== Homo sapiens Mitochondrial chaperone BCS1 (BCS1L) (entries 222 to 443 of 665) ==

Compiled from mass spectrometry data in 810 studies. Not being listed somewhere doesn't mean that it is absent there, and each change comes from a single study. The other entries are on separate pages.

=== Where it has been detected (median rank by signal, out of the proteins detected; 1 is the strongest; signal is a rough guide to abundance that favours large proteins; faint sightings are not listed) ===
* skin organoid epidermis — no. 2900 of 7100 (1 study)
* NCI-H2030 cells — no. 2500 of 5600 (2 studies, 1800 to 3300)
* iris — no. 1800 of 2800 (1 study)
* IGROV1 cells — no. 2400 of 5200 (1 study)
* MCF-7 cells — no. 2800 of 6600 (17 studies, middle half 2500 to 3200)
* neural progenitor cells — no. 2900 of 7300 (3 studies, 2900 to 4100)
* lymphoblastoid cells — no. 2000 of 3600 (2 studies, 1700 to 2400)
* HEK293 Flp-In cells — no. 3100 of 8400 (1 study)
* Caco-2 cells — no. 2600 of 6000 (4 studies, 2200 to 3200)
* MDA-MB-231-LM2 cells — no. 2600 of 5600 (1 study)
* Ewing sarcoma cells — no. 2900 of 7300 (1 study)
* ovarian tumor — no. 2900 of 7300 (3 studies, 2800 to 3600)
* astrocytes — no. 2600 of 5600 (1 study)
* Calu-3 cells — no. 3000 of 7400 (2 studies, 2400 to 3500)
* pancreatic islets — no. 2600 of 5800 (2 studies, 2300 to 2900)
* AC16 cells — no. 2800 of 6500 (2 studies, 2500 to 3000)
* JHOC-5 cells — no. 2900 of 6900 (2 studies, 2600 to 3100)
* Huh1 cells — no. 2600 of 5900 (2 studies, 2100 to 3100)
* NCI-H1975 cells — no. 2600 of 5500 (2 studies, 2100 to 3100)
* neurons — no. 2600 of 5800 (1 study)
* LUHMES cells — no. 2400 of 4700 (2 studies, 2200 to 2500)
* Huh7 cells (Homo sapiens with MERS coronavirus) — no. 2900 of 6900 (1 study)
* granulosa cells — no. 2400 of 4600 (3 studies, 2100 to 3700)
* KYSE-270 cells — no. 3200 of 8300 (1 study)
* skeletal muscle — no. 2300 of 4400 (4 studies, 1500 to 3300)
* cervical squamous cell carcinoma cells — no. 2800 of 6300 (1 study)
* H441 cells — no. 3100 of 7700 (2 studies, 2400 to 3800)
* colorectal tumor — no. 2700 of 6100 (3 studies, 1600 to 3900)
* kidney tubular epithelial cells — no. 3400 of 9200 (1 study)
* HEK293A cells — no. 2300 of 4400 (1 study)
* SW1463 cells — no. 3300 of 8600 (1 study)
* subcutaneous adipose tissue — no. 2200 of 3900 (1 study)
* iPSC-derived neuronal cells — no. 3100 of 7600 (1 study)
* KM12C cells — no. 2900 of 6800 (1 study)
* astrocytes (Homo sapiens with Severe acute respiratory syndrome coronavirus 2) — no. 2600 of 5600 (1 study)
* brain microvascular endothelial cells — no. 2500 of 4900 (5 studies, 2200 to 3900)
* astrocytes (Homo sapiens with Human immunodeficiency virus 1 with Severe acute respiratory syndrome coronavirus 2) — no. 2600 of 5600 (1 study)
* SW1990 cells — no. 3000 of 7000 (1 study)
* IMR-90 cells — no. 3100 of 7500 (1 study)
* iPSC-derived cardiomyocytes — no. 2800 of 6100 (6 studies, 1600 to 4300)
* CD4+ T cells — no. 3100 of 7700 (2 studies, 1500 to 4700)
* A431 cells — no. 3200 of 7900 (3 studies, 2800 to 5200)
* HEK293 cells — no. 3000 of 6900 (35 studies, middle half 2300 to 3300)
* monocytes — no. 1900 of 2800 (1 study)
* double-positive cells — no. 2700 of 5800 (1 study)
* Huh7 cells — no. 3100 of 7400 (9 studies, middle half 2700 to 3500)
* SK-N-BE(2) cells (Homo sapiens with Human alphaherpesvirus 3) — no. 2700 of 5600 (1 study)
* exocrine pancreas — no. 2700 of 5800 (2 studies, 2500 to 2900)
* PC-3 cells — no. 2800 of 6000 (8 studies, middle half 2500 to 3900)
* A549 cells (Homo sapiens with Simian adenovirus Y25 with Severe acute respiratory syndrome coronavirus 2) — no. 2900 of 6400 (1 study)
* Caco-2 cells (Homo sapiens with Severe acute respiratory syndrome coronavirus 2) — no. 2600 of 5200 (3 studies, 2100 to 3200)
* SaOS-2 cells — no. 3000 of 7000 (1 study)
* imBMEP-A cells — no. 2100 of 3500 (1 study)
* ERα-CALUX cells — no. 2500 of 4700 (1 study)
* U-87 MG cells — no. 3200 of 7900 (2 studies, 3100 to 3400)
* CD4+ CAR-T cells — no. 2600 of 5100 (1 study)
* MO3.13 cells — no. 2000 of 3100 (1 study)
* iPSC-derived macrophages — no. 3500 of 9100 (1 study)
* T47D cells — no. 2500 of 4700 (6 studies, 2100 to 2800)
* adipose-derived stem cells — no. 2000 of 3100 (1 study)
* U2OS cells — no. 2900 of 6400 (15 studies, middle half 2600 to 3300)
* stem cell-derived cardiomyocyte aggregates — no. 2300 of 4000 (1 study)
* monocyte-derived mature dendritic cells (Homo sapiens with Human alphaherpesvirus 1) — no. 2300 of 3900 (1 study)
* cholangiocytes — no. 3200 of 7500 (1 study)
* CaOV3 cells — no. 2600 of 5000 (1 study)
* neural stem cells — no. 3400 of 8400 (2 studies, 3200 to 3600)
* LN-229 cells — no. 2000 of 2900 (1 study)
* cardiac organoids — no. 2700 of 5200 (2 studies, 2500 to 2900)
* Ewing sarcoma xenograft tumors (Homo sapiens with Mus musculus) — no. 2800 of 5600 (1 study)
* GAMG cells — no. 3100 of 7000 (2 studies, 2500 to 3800)
* 143B cells — no. 2500 of 4500 (1 study)
* peripheral blood leukemia cells — no. 2800 of 5600 (3 studies, 2200 to 3000)
* MUTZ-3 cells — no. 2400 of 4200 (1 study)
* SCaBER cells — no. 2800 of 5400 (1 study)
* A549-hACE2 cells — no. 3100 of 6700 (1 study)
* limbal epithelial stem cells — no. 2400 of 4100 (1 study)
* synovial membrane — no. 3200 of 7000 (1 study)
* BLM cells — no. 3300 of 7700 (1 study)
* Panc-1 cells — no. 3100 of 6600 (5 studies, 2000 to 3600)
* HepAD38 cells — no. 2500 of 4400 (1 study)
* dermal lymphatic endothelial cells — no. 2600 of 4600 (1 study)
* CuFi-5 cells — no. 2300 of 3700 (1 study)
* H4 cells — no. 2700 of 5100 (1 study)
* Ishikawa cells — no. 2800 of 5400 (2 studies, 2300 to 3300)
* IMR-32 cells — no. 2200 of 3200 (1 study)
* Jurkat cells — no. 3300 of 7500 (9 studies, middle half 2800 to 4100)
* A549-hACE2 cells (Homo sapiens with Severe acute respiratory syndrome coronavirus 2) — no. 3200 of 6700 (1 study)
* HAP1 cells — no. 3200 of 7100 (10 studies, middle half 2400 to 3500)
* ES-2 cells — no. 2700 of 4800 (1 study)
* SUM159PT cells — no. 2900 of 5600 (5 studies, 2400 to 3500)
* KM12SM cells — no. 3200 of 6700 (1 study)
* MDA-MB-231 cells — no. 3000 of 5900 (16 studies, middle half 2500 to 3500)
* Huh7 xenograft tumor (Homo sapiens with Mus musculus) — no. 2600 of 4400 (1 study)
* MDA-MB-415 cells — no. 2500 of 4000 (1 study)
* mesenchymal stem cells — no. 2600 of 4500 (2 studies, 1900 to 3400)
* OVSAHO cells — no. 2700 of 5000 (1 study)
* blood outgrowth endothelial cells — no. 3600 of 8300 (1 study)
* NCI-H929 cells — no. 3600 of 8500 (1 study)
* skin-derived mast cells — no. 2500 of 4100 (1 study)
* DLD-1 cells — no. 3700 of 8900 (3 studies, 2600 to 4000)
* umbilical vein endothelial cells — no. 3000 of 5900 (3 studies, 2000 to 3300)
* pancreatic stroma — no. 2900 of 5300 (1 study)
* EBC-1 cells — no. 3300 of 7100 (1 study)
* OCI-AML2 cells — no. 2900 of 5200 (2 studies, 1900 to 3800)
* skin — no. 2900 of 5400 (1 study)
* urothelial tumor cells — no. 2400 of 3700 (1 study)
* cardiac microtissue — no. 2300 of 3300 (1 study)
* BT-20 cells — no. 3100 of 6000 (2 studies, 2300 to 3900)
* cerebral organoids — no. 3400 of 7200 (4 studies, 2400 to 4400)
* synovial fibroblasts — no. 3100 of 6000 (1 study)
* HT-29 cells — no. 3500 of 7500 (5 studies, 1400 to 4500)
* GP2d cells — no. 3200 of 6200 (1 study)
* dermal fibroblasts — no. 3200 of 6100 (4 studies, 2600 to 3400)
* HPAF-II cells — no. 2800 of 4900 (1 study)
* A549-ACE2 cells (Homo sapiens with Severe acute respiratory syndrome coronavirus 2) — no. 3100 of 5700 (3 studies, 2500 to 3400)
* temporal lobe — no. 2500 of 3800 (1 study)
* iPSC-derived cortical neurons — no. 3000 of 5500 (2 studies, 1900 to 4100)
* A549-ACE2 cells — no. 3100 of 5700 (3 studies, 2500 to 3200)
* lung microvascular endothelial cells — no. 2800 of 4600 (1 study)
* TEX cells — no. 3300 of 6800 (1 study)
* A549-ACE2 cells (Homo sapiens with Severe acute respiratory syndrome-related coronavirus) — no. 3100 of 5700 (1 study)
* soleus muscle — no. 2800 of 4700 (2 studies, 2000 to 3600)
* LM3 cells — no. 3000 of 5300 (1 study)
* kidney endothelial cells — no. 3800 of 8500 (1 study)
* gastric cancer cell lines — no. 3500 of 7500 (1 study)
* HFFF2 cells — no. 3400 of 6700 (1 study)
* keratinocytes — no. 2700 of 4200 (3 studies, 1900 to 2700)
* iPSC-derived midbrain dopaminergic neurons — no. 3400 of 6800 (2 studies, 3100 to 3700)
* SK-MEL-147 cells — no. 3700 of 8000 (1 study)
* LX-2 cells — no. 3500 of 7300 (2 studies, 3200 to 3900)
* monocyte-derived mature dendritic cells — no. 2600 of 3900 (1 study)
* esophagus — no. 3200 of 6000 (1 study)
* A549 cells (Homo sapiens with Influenza B virus) — no. 3100 of 5300 (1 study)
* intestinal organoid monolayers (Homo sapiens with microbial community) — no. 3300 of 6300 (1 study)
* HCT116 cells — no. 3400 of 6700 (18 studies, middle half 2800 to 3900)
* tumor — no. 3300 of 6200 (1 study)
* monocyte-derived mature dendritic cells (Homo sapiens with Human alphaherpesvirus 2) — no. 2600 of 3900 (1 study)
* thyroid gland — no. 2700 of 4100 (2 studies, 2700 to 2800)
* EOL-1 cells — no. 3200 of 5900 (1 study)
* liver metastasis — no. 3500 of 7000 (1 study)
* cardiac fibroblasts — no. 2700 of 3900 (1 study)
* occipital cortex — no. 2600 of 3800 (1 study)
* brain endothelial cells — no. 3900 of 8500 (1 study)
* 22Rv1 cells — no. 3300 of 6000 (5 studies, 2200 to 3500)
* urinary bladder — no. 2900 of 4600 (1 study)
* lung endothelial cells — no. 3900 of 8500 (1 study)
* THP-1 macrophages (Homo sapiens with Vaccinia virus) — no. 3600 of 7200 (1 study)
* lung — no. 4000 of 8800 (3 studies, 3500 to 6900)
* endothelial colony forming cells — no. 3900 of 8300 (1 study)
* colon — no. 2800 of 4400 (3 studies, 1900 to 3600)
* SCC13 cells — no. 2800 of 4400 (1 study)
* T cells — no. 2900 of 4800 (4 studies, 2300 to 3700)
* SK-OV-3 cells — no. 3000 of 4900 (1 study)
* PLB-985 cells — no. 3300 of 5900 (1 study)
* NCI-H1568 cells — no. 3600 of 7200 (1 study)
* bronchial epithelial cells — no. 3200 of 5500 (1 study)
* NBL-S cells — no. 2700 of 3900 (1 study)
* THP-1 macrophages — no. 3200 of 5600 (4 studies, 2800 to 4000)
* LS1034 cells — no. 3800 of 7900 (1 study)
* MelJuSo cells — no. 3500 of 6700 (1 study)
* iPSC-derived cardioids — no. 2900 of 4600 (1 study)
* induced hepatocytes — no. 3300 of 5900 (1 study)
* OVCAR-8 cells — no. 3500 of 6300 (2 studies, 2800 to 4100)
* HPNE cells — no. 3100 of 4900 (1 study)
* cardiac endothelial cells — no. 4000 of 8400 (1 study)
* aortic endothelial cells — no. 4000 of 8600 (1 study)
* colorectal adenoma — no. 3100 of 5200 (2 studies, 3000 to 3300)
* peripheral blood mononuclear cells — no. 3400 of 6100 (4 studies, 2400 to 4100)
* BT-549 cells — no. 3700 of 7200 (2 studies, 2800 to 4600)
* SW480 cells — no. 3800 of 7400 (6 studies, 3200 to 4100)
* metastatic pancreatic ductal adenocarcinoma tumor — no. 3700 of 7000 (1 study)
* liver endothelial cells — no. 4100 of 8400 (1 study)
* endothelial cells — no. 2900 of 4300 (1 study)
* HFF cells infected with parasites (Toxoplasma gondii with Homo sapiens) — no. 2800 of 4000 (1 study)
* HFFF2 cells (Homo sapiens with Human betaherpesvirus 5) — no. 3700 of 6800 (1 study)
* SK-MEL-2 cells — no. 3600 of 6600 (1 study)
* H460 cells — no. 3600 of 6500 (1 study)
* pancreatic tumor — no. 4000 of 8200 (2 studies, 2900 to 5200)
* bronchial epithelial cells (Homo sapiens with Severe acute respiratory syndrome-related coronavirus) — no. 3300 of 5400 (1 study)
* ovarian carcinoma — no. 3000 of 4400 (1 study)
* SNU-C5 cells (Homo sapiens with Escherichia coli) — no. 4300 of 9100 (1 study)
* brain organoids (Homo sapiens with Oropouche virus) — no. 3200 of 5200 (1 study)
* glioblastoma cells — no. 3700 of 6800 (4 studies, 2000 to 4100)
* lentoid bodies — no. 4200 of 8700 (1 study)
* SKM-1 cells — no. 3500 of 6000 (1 study)
* KBM-7 cells — no. 3900 of 7500 (1 study)
* SW620 cells — no. 3700 of 6800 (3 studies, 3400 to 3700)
* colon organoids — no. 3900 of 7500 (1 study)
* lymphoma cell lines — no. 4300 of 9100 (1 study)
* LS174T cells — no. 3500 of 6000 (1 study)
* melanoma — no. 3500 of 6100 (2 studies, 3200 to 3800)
* frontal cortex — no. 3400 of 5500 (2 studies, 2000 to 4700)
* HEL92.1.7 cells — no. 3500 of 5800 (1 study)
* iPSC-derived retinal pigment epithelium — no. 3900 of 7600 (1 study)
* iPSC-derived neural cells — no. 4100 of 8300 (1 study)
* glioma stem cells — no. 4200 of 8500 (2 studies, 2700 to 5700)
* NB4 cells — no. 3500 of 6000 (1 study)
* UT-7 cells — no. 3500 of 5900 (1 study)
* SET-2 cells — no. 3500 of 5900 (1 study)
* Panc 10.05 cells — no. 3400 of 5500 (1 study)
* A2780 cells — no. 3900 of 7300 (3 studies, 3000 to 4100)
* bronchial epithelial cells (Homo sapiens with Severe acute respiratory syndrome coronavirus 2) — no. 3400 of 5400 (1 study)
* NALM-6 cells — no. 4200 of 8100 (1 study)
* ML-2 cells — no. 3500 of 5800 (1 study)
* A375 cells — no. 3600 of 6200 (7 studies, 1500 to 4600)
* foreskin fibroblasts — no. 3900 of 7200 (1 study)
* transplanted colon organoids — no. 3800 of 6700 (1 study)
* THP-1 cells — no. 3600 of 6100 (7 studies, 1400 to 3900)
* monocyte-derived macrophages — no. 3600 of 5900 (3 studies, 2400 to 3600)
* MM1 cells — no. 3500 of 5600 (2 studies, 3100 to 3900)
* SIG-M5 cells — no. 3600 of 5800 (1 study)
* U1 cells (Homo sapiens with Human immunodeficiency virus 1) — no. 3700 of 6400 (1 study)
* Merkel cell carcinoma xenograft tumor (Homo sapiens with Mus musculus) — no. 4800 of 11000 (1 study)
* CD34+ hematopoietic stem/progenitor cells — no. 3900 of 7000 (1 study)
* SH-SY5Y cells — no. 4100 of 7500 (9 studies, middle half 3300 to 4600)
* KG-1 cells — no. 3700 of 6000 (1 study)
* MRC-5 cells (Homo sapiens with Simian adenovirus Y25 with Severe acute respiratory syndrome coronavirus 2) — no. 3600 of 5900 (1 study)
* U-937 cells — no. 3700 of 6100 (4 studies, 2600 to 4300)
* MRC-5 cells — no. 3600 of 5900 (1 study)
* HBEC3-KT cells — no. 3200 of 4600 (1 study)
* QBI-293 cells — no. 4000 of 7000 (1 study)
* SNU-C5 cells — no. 4300 of 8000 (1 study)